# NGRN, Neugrin, Homo sapiens

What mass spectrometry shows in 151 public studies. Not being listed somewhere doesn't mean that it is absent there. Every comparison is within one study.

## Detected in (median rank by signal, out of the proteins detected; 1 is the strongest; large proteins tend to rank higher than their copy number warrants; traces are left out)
skeletal muscle fibers: #420 of 1900 (4 studies, 210 to 1200)
prostate: #900 of 2500 (1 study)
germinal vesicle oocytes: #1700 of 6000 (1 study)
2-cell embryo: #1700 of 6100 (1 study)
thyroid gland: #1500 of 4000 (1 study)
OV231 cells: #2900 of 7200 (1 study)
medulloblastoma: #3400 of 7200 (1 study)
OCI-Ly1 cells: #3600 of 7900 (1 study)
SK-MEL-28 cells: #4200 of 11000 (1 study)
A549-ACE2 cells: #3300 of 6300 (1 study)
HSMM-C3 cells: #2600 of 4100 (1 study)
K562 cells: #3200 of 5800 (3 studies, 2900 to 5300)
PEO1 cells: #3300 of 6300 (1 study)
A549-ACE2 cells (Homo sapiens with Severe acute respiratory syndrome coronavirus 2): #3300 of 6300 (1 study)
right atrium: #3100 of 5300 (1 study)
RH36 cells: #2800 of 4300 (1 study)
colon cancer cells: #3400 of 6100 (1 study)
N/TERT-1 keratinocytes: #3800 of 6900 (1 study)
OPM-2 cells: #4200 of 8100 (1 study)
MEL202 R625G-DEG cells: #4100 of 7900 (1 study)
iPSC-derived cardiac cells: #3900 of 6800 (1 study)
left ventricle: #3300 of 5000 (1 study)
U2OS cells: #4200 of 7700 (6 studies, 2500 to 6100)
Flp-In T-REx 293 cells: #4300 of 8300 (1 study)
22Rv1 cells: #4100 of 7300 (1 study)
PANC-1 cells: #4300 of 7800 (3 studies, 3100 to 4300)
A549 cells: #4400 of 8100 (6 studies, 3100 to 5300)
WM239A cells: #4200 of 7200 (1 study)
metastatic pancreatic ductal adenocarcinoma tumor: #4100 of 7000 (1 study)
cancer cell lines: #4300 of 7300 (1 study)
HT-1080 cells: #4800 of 8900 (1 study)
HepG2 cells: #4500 of 7800 (8 studies, middle half 3900 to 4700)
hESC-derived organoids: #4300 of 7200 (1 study)
SU.86.86 cells: #4500 of 7900 (1 study)
giant cell tumor of bone cells: #4400 of 7000 (1 study)
HaCaT cells: #4800 of 8400 (1 study)
GP2d cells: #4300 of 6700 (1 study)
colorectal cancer organoids: #4200 of 6200 (1 study)
HCT116 cells: #4600 of 7600 (10 studies, middle half 4200 to 5000)
iPSC-derived dopaminergic neurons: #5000 of 8800 (1 study)
OV81.2 cells: #4500 of 7200 (1 study)
CD4+ T cells: #4700 of 7700 (1 study)
JJN-3 cells: #5000 of 8400 (1 study)
HEK293 cells: #5100 of 8700 (9 studies, middle half 3400 to 5900)
peripheral blood mononuclear cells: #4400 of 6600 (1 study)
A375 cells: #5000 of 8500 (2 studies, 4900 to 5100)
VL-17A cells: #4300 of 6100 (1 study)
HEK293T cells: #4900 of 8100 (9 studies, middle half 3700 to 5200)
embryonic stem cells: #4700 of 7200 (3 studies, 4000 to 5600)
1321N1 cells: #5800 of 11000 (1 study)
MDA-MB-468 cells: #5300 of 8800 (2 studies, 4600 to 6000)
KYSE-270 cells: #5100 of 8300 (1 study)
LP-1 cells: #5100 of 8100 (1 study)
HFFF-TERT fibroblasts (Homo sapiens with Human betaherpesvirus 5): #5000 of 7800 (1 study)
MM.1S cells: #4700 of 7000 (3 studies, 4700 to 4900)
induced pluripotent stem cells: #5000 of 7800 (7 studies, 4000 to 6400)
SW620 cells: #4800 of 7200 (1 study)
RC-K8 cells: #5100 of 7800 (1 study)
SH-SY5Y cells: #5700 of 9400 (1 study)
SUM159PT cells: #5000 of 7200 (1 study)
1BR3-hTERT cells: #5100 of 7400 (1 study)
BE(2)-C cells: #5100 of 7400 (1 study)
MCF7 cells: #5400 of 8400 (4 studies, 4800 to 5800)
iPSC-derived cardiomyocytes: #6200 of 11000 (1 study)
NCI-H929 cells: #5500 of 8500 (1 study)
Calu-3 cells: #5100 of 7400 (1 study)
prostate cancer cells: #5900 of 9600 (1 study)
T-REx-293 cells: #5700 of 8900 (1 study)
lymphoma cell lines: #5800 of 9100 (1 study)
Merkel cell carcinoma xenograft tumor (Homo sapiens with Mus musculus): #6300 of 11000 (1 study)
MDA-MB-231 cells: #6000 of 9300 (2 studies, 5900 to 6100)
SEM cells: #5600 of 8100 (1 study)
TT cells: #5600 of 8100 (1 study)
cultured cancer cells: #5700 of 8300 (1 study)
HT-29 cells: #6000 of 9100 (3 studies, 950 to 6100)
IMR-90 cells: #5900 of 8800 (1 study)
embryoid bodies: #6200 of 9500 (1 study)
Huh7 cells: #6400 of 9800 (3 studies, 4700 to 6800)
D283 Med cells: #6500 of 9600 (1 study)
LS180 cells: #7300 of 11000 (1 study)

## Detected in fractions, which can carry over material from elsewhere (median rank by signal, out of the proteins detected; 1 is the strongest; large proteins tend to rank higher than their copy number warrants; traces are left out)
K562 cells, mitochondria: #810 of 3100 (1 study)

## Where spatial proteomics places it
mitochondrion: U2OS cells, Flp-In 293 cells, HEK293 cells, A549 cells

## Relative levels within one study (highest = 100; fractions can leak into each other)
T47D cells 100, CAL-51 cells 89, HCC1143 cells 78, MDA-MB-157 cells 75, down to BT-20 cells 54
T47D cells 100, HCC1937 cells 1
PANC-1 cells 100, AsPC-1 cells 37, SW1990 cells 24, HPAC cells 21, down to MIA PaCa-2 cells 11

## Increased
DZNep vs vehicle, SARS-CoV-2 infected, in human A549-ACE2 cells: quantified only in SARS-CoV-2 DZNep (n=4)
late basophilic stage vs proerythroblast/early basophilic stage, in FACS-sorted erythroid cells from in vitro differentiation of human CD34+ hematopoietic stem and progenitor cells: 1.9-fold (n=4)
polychromatophilic stage vs late basophilic stage, in FACS-sorted erythroid cells from in vitro differentiation of human CD34+ hematopoietic stem and progenitor cells: 7.4-fold (n=4)
orthochromatic stage vs polychromatophilic stage, in FACS-sorted erythroid cells from in vitro differentiation of human CD34+ hematopoietic stem and progenitor cells: 3.4-fold (n=4)
invasive carcinoma vs FOXJ1-negative epithelium, in laser-microdissected epithelial cells from human fallopian tube lesions and high-grade serous carcinoma: 1.5-fold (n=6)
chronic heat stress 39 °C for 1 day vs 37 °C, wild type, in human HEK293T cells: 3.8-fold (n=3)
chronic heat stress 39 °C for 4 days vs 37 °C, wild type, in human HEK293T cells: 2.6-fold (n=3)
narciclasine (24 h) vs DMSO, in human HMC3 microglial cells: 1.5-fold (n=3)
Torin2 (24 h) vs DMSO, in human HMC3 microglial cells: 1.7-fold (n=3)
10 µM TBBPS vs DMSO (8 days), in in vitro differentiated human SGBS adipocytes: 1.5-fold (n=4)

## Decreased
IMT1 (48 h) vs untreated, in cultured human cancer cells: 1.4-fold (n=5)
embryoid body differentiation vs undifferentiated stem cells, in embryoid bodies differentiated from human H9 embryonic stem cells vs human H9 embryonic stem cells: 1.3-fold (n=3)
embryoid body differentiation vs undifferentiated stem cells, in embryoid bodies differentiated from human HS980 embryonic stem cells vs human HS980 embryonic stem cells: 1.4-fold (n=3)
5 µM FRB44 vs untreated, in patient-derived GNS166 glioma stem cells cultured as adherent neural stem cell cultures: 2-fold (n=4)
indisulam (24 h) vs DMSO, in human HCT116 cells: 2.5-fold (n=6)
hydrogen peroxide (2 h, lysed 24 h later) vs untreated, in proliferative early-passage human IMR90 lung fibroblasts: quantified only in untreated (n=3)
replicative senescent vs proliferative cells, in human IMR90 lung fibroblasts: 1.8-fold (n=4)
Ngn2-induced neurons (18 days) vs hiPSCs, in human hiPSC-derived Ngn2-induced neurons vs human hiPSCs: 6.1-fold (n=2)
day 2 vs day 0 of neuronal differentiation, in H9 human embryonic stem cells differentiating into induced neurons by NGN2 induction: 1.6-fold (n=2)
day 4 vs day 0 of neuronal differentiation, in H9 human embryonic stem cells differentiating into induced neurons by NGN2 induction: 2.1-fold (n=2)
day 6 vs day 0 of neuronal differentiation, in H9 human embryonic stem cells differentiating into induced neurons by NGN2 induction: 2.8-fold (n=2)
day 8 vs day 0 of neuronal differentiation, in H9 human embryonic stem cells differentiating into induced neurons by NGN2 induction: 3-fold (n=2); this study has 2 more such comparisons
day 14 of neuronal induction vs undifferentiated iPSCs, in human iPSC-derived cells carrying doxycycline-inducible NGN2, cultured feeder-free: 2.3-fold (n=3)
iPSC-derived endothelial cells (day 21) vs undifferentiated iPSCs, in human iPSC-derived endothelial cells vs human induced pluripotent stem cells: 2.9-fold (n=3)
day 17 of differentiation vs day 0, in human induced pluripotent stem cells differentiated into keratinocytes in culture: 2.1-fold (n=5)
day 3 of neuronal differentiation vs undifferentiated iPSCs, in human KOLF2.1J iPSCs differentiated into neurons in culture: 1.8-fold (n=5)
HSV-1 (MOI 0.1, 5 days) vs mock infection, in human iPSC-derived (KOLF2.1J) neurons differentiated for 21 days: quantified only in mock 5 d (n=3)
HSV-1 (MOI 1, 5 days) vs mock infection, in human iPSC-derived (KOLF2.1J) neurons differentiated for 21 days: quantified only in mock 5 d (n=3)
hepatocellular carcinoma tumor vs adjacent non-tumor tissue, in liver tissue from patients with hepatocellular carcinoma: 2.6-fold (n=124)
palbociclib (7 days) vs DMSO, in serum-containing medium, in human MDA-MB-231 breast cancer cells: 1.5-fold (n=2)
palbociclib (7 days) vs DMSO, serum-free medium for the last 24 h, in human MDA-MB-231 breast cancer cells: 1.5-fold (n=3)
WEHI-092 (6 h) vs DMSO, in human MDA-MB-231 breast cancer cells: 1.7-fold (n=5)
IFN-γ (48 h) vs no IFN-γ, both with negative control siRNA, in human NCI-H1944 lung adenocarcinoma cells: 1.3-fold (n=3)
5 uM brequinar (7 days) vs DMSO, in human PaTu-8902 pancreatic cancer cells: 1.4-fold (n=3)
hypoxia (1% O2, 24 h) vs normoxia (20% O2, 24 h), in primary proximal tubular epithelial cells cultured from human kidney: 1.6-fold (n=3)
JNJ-64619178 plus indisulam (96 h) vs DMSO, in human PSN1 pancreatic cancer cells: 1.9-fold (n=8)
10 µM TBBPA vs DMSO (8 days), in in vitro differentiated human SGBS adipocytes: 1.9-fold (n=4)
differentiated vs undifferentiated, wild type, in human SH-SY5Y neuroblastoma cells: 2.1-fold (n=3)
FT671 vs DMSO, undifferentiated, in human SH-SY5Y neuroblastoma cells: 1.9-fold (n=3)
hypoxia vs normoxia, both at pH 7.4, in human SW1222 colorectal cancer cells: 1.8-fold (n=3)
hypoxia vs normoxia, both at pH 6.4, in human SW1222 colorectal cancer cells: 2.4-fold (n=3)

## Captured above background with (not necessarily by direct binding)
HA-tagged IGF2BP2 pull-down vs empty-vector control pull-down, mock-infected, in anti-HA pull-downs from human Huh7.5 hepatoma cells: quantified only in IGF2BP2 mock (n=5)
probe BG137 pull-down vs control beads, in streptavidin bead pull-downs from lysate of human INA-6 myeloma cells: quantified only in probe BG137 (n=3)
StcE E447D pull-down vs unenriched lysate, in StcE E447D mucin pull-downs from human K562 leukemia cell lysate vs human K562 leukemia cell lysate: 6.9-fold (n=3)

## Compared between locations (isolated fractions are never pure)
heparin cation exchange peak vs protein extract, in guanidine-HCl extracts of thoracic aortic aneurysm tissue from patients: 5.5-fold lower (n=4)
left atrium vs left ventricle, in human heart tissue biopsies from patients undergoing mitral valve surgery: 4.4-fold lower (n=3)

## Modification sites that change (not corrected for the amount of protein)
S239 phosphorylation (Q9NPE2): 4 days vs 0 min of differentiation, in human pluripotent stem cells differentiating into cerebral organoids: 1.5-fold lower (n=4)
S239 phosphorylation (Q9NPE2): 8 days vs 0 min of differentiation, in human pluripotent stem cells differentiating into cerebral organoids: 2-fold lower (n=4)